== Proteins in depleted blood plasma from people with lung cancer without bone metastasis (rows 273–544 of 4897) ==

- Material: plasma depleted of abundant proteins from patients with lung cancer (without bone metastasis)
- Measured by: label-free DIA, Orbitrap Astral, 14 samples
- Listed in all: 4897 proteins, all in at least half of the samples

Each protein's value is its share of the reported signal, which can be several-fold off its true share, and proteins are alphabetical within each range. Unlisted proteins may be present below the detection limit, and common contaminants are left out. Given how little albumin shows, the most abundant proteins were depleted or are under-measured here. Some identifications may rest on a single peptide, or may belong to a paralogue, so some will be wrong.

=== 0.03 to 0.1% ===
Symbol,Protein
ABCB9,ABC-type oligopeptide transporter ABCB9
ABHD11,sn-1-specific diacylglycerol lipase ABHD11
ABHD16A,Phosphatidylserine lipase ABHD16A
ACTA1,"Actin, alpha skeletal muscle"
ACTN4,Alpha-actinin-4
ACTR2,Actin-related protein 2
ADAM10,Disintegrin and metalloproteinase domain-containing protein 10
AFM,Afamin
ALOX12,Polyunsaturated fatty acid lipoxygenase ALOX12
ANGPTL6,Angiopoietin-related protein 6
ANXA3,Annexin A3
APCS,Serum amyloid P-component
APOL1,Apolipoprotein L1
ARF1,ADP-ribosylation factor 1
ARHGAP45,Rho GTPase-activating protein 45
ARL6IP5,PRA1 family protein 3
ARPC1B,Actin-related protein 2/3 complex subunit 1B
ATL3,Atlastin-3
ATP2A2,Sarcoplasmic/endoplasmic reticulum calcium ATPase 2
ATP5F1C,"ATP synthase F(1) complex subunit gamma, mitochondrial"
ATP5MG,"ATP synthase F(0) complex subunit g, mitochondrial"
ATP5MJ,"ATP synthase F(0) complex subunit j, mitochondrial"
ATP5PD,"ATP synthase peripheral stalk subunit d, mitochondrial"
ATP6V0C,V-type proton ATPase 16 kDa proteolipid subunit c
AZGP1,Zinc-alpha-2-glycoprotein
B2M,Beta-2-microglobulin
BIN2,Bridging integrator 2
BPIFB1,BPI fold-containing family B member 1
C1RL,Complement C1r subcomponent-like protein
C1S,Complement C1s subcomponent
C4BPB,C4b-binding protein beta chain
C8B,Complement component C8 beta chain
CAPN1,Calpain-1 catalytic subunit
CAPNS1,Calpain small subunit 1
CD226,CD226 antigen
CD63,CD63 antigen
CD84,SLAM family member 5
CDC42,Cell division control protein 42 homolog
CDK17,Cyclin-dependent kinase 17
CFD,Complement factor D
CNNM4,Metal transporter CNNM4
COQ9,"Ubiquinone biosynthesis protein COQ9, mitochondrial"
CORO1C,Coronin-1C
COX5A,"Cytochrome c oxidase subunit 5A, mitochondrial"
COX6C,Cytochrome c oxidase subunit 6C
COX7A2,"Cytochrome c oxidase subunit 7A2, mitochondrial"
CRP,C-reactive protein
CTSC,Dipeptidyl peptidase 1
CYB5R1,NADH-cytochrome b5 reductase 1
CYFIP1,Cytoplasmic FMR1-interacting protein 1
DDOST,Dolichyl-diphosphooligosaccharide--protein glycosyltransferase 48 kDa subunit
DDX46,Probable ATP-dependent RNA helicase DDX46
DDX55,ATP-dependent RNA helicase DDX55
DECR1,"2,4-dienoyl-CoA reductase [(3E)-enoyl-CoA-producing], mitochondrial"
DNM1L,Dynamin-1-like protein
DPY19L1,Protein C-mannosyl-transferase DPY19L1
EEF1G,Elongation factor 1-gamma
EHD1,EH domain-containing protein 1
EMILIN1,EMILIN-1
ERC1,ELKS/Rab6-interacting/CAST family member 1
ESAM,Endothelial cell-selective adhesion molecule
ETFB,Electron transfer flavoprotein subunit beta
F11R,Junctional adhesion molecule A
F8,Coagulation factor VIII
F9,Coagulation factor IX
FCN3,Ficolin-3
FHIP2A,FHF complex subunit HOOK interacting protein 2A
FHOD1,FH1/FH2 domain-containing protein 1
FMO2,Flavin-containing monooxygenase 2
FYB1,FYN-binding protein 1
G6PD,Glucose-6-phosphate 1-dehydrogenase
GNA13,Guanine nucleotide-binding protein subunit alpha-13
GNB1,Guanine nucleotide-binding protein G(I)/G(S)/G(T) subunit beta-1
GNG5,Guanine nucleotide-binding protein G(I)/G(S)/G(O) subunit gamma-5
GOLGA3,Golgin subfamily A member 3
GPD2,"Glycerol-3-phosphate dehydrogenase, mitochondrial"
GSTO1,Glutathione S-transferase omega-1
H2AC4/H2AC11/H2AC7/…,Histone H2A type 1-B/E
H2BC12/H2BC12L/H2BC5/…,Histone H2B type 1-K
H4C1,Histone H4
HADH,"Hydroxyacyl-coenzyme A dehydrogenase, mitochondrial"
HADHA,"Trifunctional enzyme subunit alpha, mitochondrial"
HLA-B,"HLA class I histocompatibility antigen, B alpha chain"
HLA-C,"HLA class I histocompatibility antigen, C alpha chain"
HLA-E,"HLA class I histocompatibility antigen, alpha chain E"
HNRNPK,Heterogeneous nuclear ribonucleoprotein K
HPR,Haptoglobin-related protein
HPSE,Heparanase
HSD17B4,Peroxisomal multifunctional enzyme type 2
HSP90AA1,Heat shock protein HSP 90-alpha
HSPA9,"Stress-70 protein, mitochondrial"
IGFBP4,Insulin-like growth factor-binding protein 4
IGHV5-10-1,Immunoglobulin heavy variable 5-10-1
IGKV1-5,Immunoglobulin kappa variable 1-5
IGKV2-28/IGKV2D-28,Immunoglobulin kappa variable 2-28
IGLC3,Immunoglobulin lambda constant 3
IGLV1-51,Immunoglobulin lambda variable 1-51
IGLV2-11,Immunoglobulin lambda variable 2-11
IGLV2-8,Immunoglobulin lambda variable 2-8
IGLV3-25,Immunoglobulin lambda variable 3-25
IGLV8-61,Immunoglobulin lambda variable 8-61
INF2,Inverted formin-2
IQGAP2,Ras GTPase-activating-like protein IQGAP2
ITGA6,Integrin alpha-6
JAM3,Junctional adhesion molecule C
KIF2A,Kinesin-like protein KIF2A
LAMP1,Lysosome-associated membrane glycoprotein 1
LASP1,LIM and SH3 domain protein 1
LBP,Lipopolysaccharide-binding protein
LRRC59,Leucine-rich repeat-containing protein 59
LY6G6F,Lymphocyte antigen 6 complex locus protein G6f
MADD,MAP kinase-activating death domain protein
MAPRE2,Microtubule-associated protein RP/EB family member 2
MDH2,"Malate dehydrogenase, mitochondrial"
ME2,"NAD-dependent malic enzyme, mitochondrial"
MGST2,Microsomal glutathione S-transferase 2
MLEC,Malectin
MPIG6B,Megakaryocyte and platelet inhibitory receptor G6b
MTPN,Myotrophin
MYLK,"Myosin light chain kinase, smooth muscle"
NDUFA8,NADH dehydrogenase [ubiquinone] 1 alpha subcomplex subunit 8
NEXN,Nexilin
NME1,Nucleoside diphosphate kinase A
NME2,Nucleoside diphosphate kinase B
NNT,"NAD(P) transhydrogenase, mitochondrial"
NPNT,Nephronectin
NRGN,Neurogranin
P4HB,Protein disulfide-isomerase
PDIA5,Protein disulfide-isomerase A5
PDLIM7,PDZ and LIM domain protein 7
PECAM1,Platelet endothelial cell adhesion molecule
PF4V1,Platelet factor 4 variant
PFKP,"ATP-dependent 6-phosphofructokinase, platelet type"
PGK1,Phosphoglycerate kinase 1
PGLYRP2,N-acetylmuramoyl-L-alanine amidase
PIP4K2A,Phosphatidylinositol 5-phosphate 4-kinase type-2 alpha
PRDX5,"Peroxiredoxin-5, mitochondrial"
PRKAR1A,cAMP-dependent protein kinase type I-alpha regulatory subunit
PRKCB,Protein kinase C beta type
PROZ,Vitamin K-dependent protein Z
PTPRJ,Receptor-type tyrosine-protein phosphatase eta
RAB11B,Ras-related protein Rab-11B
RAB14,Ras-related protein Rab-14
RAB5C,Ras-related protein Rab-5C
RAB6A,Ras-related protein Rab-6A
RAB7A,Ras-related protein Rab-7a
RAB8A,Ras-related protein Rab-8A
RAC2,Ras-related C3 botulinum toxin substrate 2
RAN,GTP-binding nuclear protein Ran
RARRES2,Retinoic acid receptor responder protein 2
RASA3,Ras GTPase-activating protein 3
RASGRP2,RAS guanyl-releasing protein 2
RDH11,Retinol dehydrogenase 11
RHOA,Transforming protein RhoA
RPN1,Dolichyl-diphosphooligosaccharide--protein glycosyltransferase subunit 1
RPN2,Dolichyl-diphosphooligosaccharide--protein glycosyltransferase subunit 2
RTN3,Reticulon-3
S100A8,Protein S100-A8
SAA2,Serum amyloid A-2 protein
SACM1L,Phosphatidylinositol-3-phosphatase SAC1
SAR1A,Small COPII coat GTPase SAR1A
SBDS,Ribosome maturation protein SBDS
SERPINA4,Kallistatin
SFN,14-3-3 protein sigma
SLC25A6,ADP/ATP translocase 3
SRGN,Serglycin
STIM1,Stromal interaction molecule 1
STXBP2,Syntaxin-binding protein 2
SULT1A1,Sulfotransferase 1A1
SYTL4,Synaptotagmin-like protein 4
TAGLN2,Transgelin-2
TGFB1,Transforming growth factor beta-1 proprotein
TJP2,Tight junction protein 2
TM9SF3,Transmembrane 9 superfamily member 3
TMBIM1,Protein lifeguard 3
TMED9,Transmembrane emp24 domain-containing protein 9
TSSK6,Testis-specific serine/threonine-protein kinase 6
TST,Thiosulfate sulfurtransferase
TUBA8,Tubulin alpha-8 chain
TUFM,"Elongation factor Tu, mitochondrial"
UNC13D,Protein unc-13 homolog D
UQCRFS1,"Cytochrome b-c1 complex subunit Rieske, mitochondrial"
VAPA,Vesicle-associated membrane protein-associated protein A
VASP,Vasodilator-stimulated phosphoprotein
VDAC1,Non-selective voltage-gated ion channel VDAC1
WAS,Actin nucleation-promoting factor WAS
WIPF1,WAS/WASL-interacting protein family member 1
YWHAB,14-3-3 protein beta/alpha
YWHAH,14-3-3 protein eta

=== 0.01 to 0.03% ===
Gene,Description
ACADVL,"Very long-chain specific acyl-CoA dehydrogenase, mitochondrial"
AK3,"GTP:AMP phosphotransferase AK3, mitochondrial"
AKR1A1,Aldo-keto reductase family 1 member A1
APRT,Adenine phosphoribosyltransferase
ARL8B,ADP-ribosylation factor-like protein 8B
ARPC3,Actin-related protein 2/3 complex subunit 3
ATP5PO,"ATP synthase peripheral stalk subunit OSCP, mitochondrial"
BCAP31,B-cell receptor-associated protein 31
C4A,Complement C4-A
CALU,Calumenin
CAPZA2,F-actin-capping protein subunit alpha-2
CCT8,T-complex protein 1 subunit theta
CD151,CD151 antigen
CDK5RAP3,CDK5 regulatory subunit-associated protein 3
CERS2,Ceramide synthase 2
CMIP,C-Maf-inducing protein
CNN2,Calponin-2
CORO1A,Coronin-1A
COX7C,"Cytochrome c oxidase subunit 7C, mitochondrial"
CPT1A,"Carnitine O-palmitoyltransferase 1, liver isoform"
CPT2,"Carnitine O-palmitoyltransferase 2, mitochondrial"
DEFA1/DEFA3,Neutrophil defensin 1
DIAPH1,Protein diaphanous homolog 1
DLST,"Dihydrolipoyllysine-residue succinyltransferase component of 2-oxoglutarate dehydrogenase complex, mitochondrial"
DMTN,Dematin
DPM1,Dolichol-phosphate mannosyltransferase subunit 1
EIF5A,Eukaryotic translation initiation factor 5A-1
EMD,Emerin
FAM162A,Protein FAM162A
FCER1G,High affinity immunoglobulin epsilon receptor subunit gamma
GANAB,Neutral alpha-glucosidase AB
GLO1,Lactoylglutathione lyase
GSTP1,Glutathione S-transferase P
HADHB,"Trifunctional enzyme subunit beta, mitochondrial"
HSD17B10,3-hydroxyacyl-CoA dehydrogenase type-2
HSP90AB1,Heat shock protein HSP 90-beta
IGHV1-69,Immunoglobulin heavy variable 1-69
IGKV2D-24/IGKV2-24,Probable non-functional immunoglobulin kappa variable 2D-24
IGLV1-40,Immunoglobulin lambda variable 1-40
IGLV3-19,Immunoglobulin lambda variable 3-19
IGLV3-21,Immunoglobulin lambda variable 3-21
JAK3,Tyrosine-protein kinase JAK3
LYN,Tyrosine-protein kinase Lyn
M6PR,Cation-dependent mannose-6-phosphate receptor
MCU,"Calcium uniporter protein, mitochondrial"
MGLL,Monoglyceride lipase
MT-CO2,Cytochrome c oxidase subunit 2
NAP1L1,Nucleosome assembly protein 1-like 1
NT5C3A,Cytosolic 5'-nucleotidase 3A
PCBP1,Poly(rC)-binding protein 1
PCOLCE2,Procollagen C-endopeptidase enhancer 2
PDLIM5,PDZ and LIM domain protein 5
PHB1,Prohibitin 1
PHB2,Prohibitin-2
PIK3CG,"Phosphatidylinositol 4,5-bisphosphate 3-kinase catalytic subunit gamma isoform"
PRDX1,Peroxiredoxin-1
PRKCSH,Glucosidase 2 subunit beta
PRKDC,DNA-dependent protein kinase catalytic subunit
PYGB,"Glycogen phosphorylase, brain form"
RAB32,Ras-related protein Rab-32
S100A9,Protein S100-A9
SAA1,Serum amyloid A-1 protein
SDHA,"Succinate dehydrogenase [ubiquinone] flavoprotein subunit, mitochondrial"
SEC11A,Signal peptidase complex catalytic subunit SEC11A
SEPTIN11,Septin-11
SKAP2,Src kinase-associated phosphoprotein 2
STK24,Serine/threonine-protein kinase 24
STT3A,Dolichyl-diphosphooligosaccharide--protein glycosyltransferase subunit STT3A
STT3B,Dolichyl-diphosphooligosaccharide--protein glycosyltransferase subunit STT3B
SUCLG1,"Succinate--CoA ligase [ADP/GDP-forming] subunit alpha, mitochondrial"
SURF4,Surfeit locus protein 4
TAPBP,Tapasin
TGFB1I1,Transforming growth factor beta-1-induced transcript 1 protein
TMEM167A,Protein kish-A
TMEM87B,Transmembrane protein 87B
TOR4A,Torsin-4A
TPI1,Triosephosphate isomerase
TXN,Thioredoxin
UBE2O,(E3-independent) E2 ubiquitin-conjugating enzyme
UBR1,E3 ubiquitin-protein ligase UBR1
USP19,Ubiquitin carboxyl-terminal hydrolase 19
USP25,Ubiquitin carboxyl-terminal hydrolase 25
VCP,Transitional endoplasmic reticulum ATPase